**rps2 – 40S ribosomal protein S2, Salmo salar**

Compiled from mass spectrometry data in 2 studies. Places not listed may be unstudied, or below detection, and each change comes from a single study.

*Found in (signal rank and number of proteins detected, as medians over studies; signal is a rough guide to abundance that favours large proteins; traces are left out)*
  pituitary gland: #220 of 9400 (1 study)
  skin mucus: #150 of 860 (1 study)
  telencephalon: #710 of 9700 (1 study)
  medulla oblongata: #1200 of 9100 (1 study)
  optic tectum: #1300 of 9400 (1 study)
  cerebellum: #2100 of 9300 (1 study)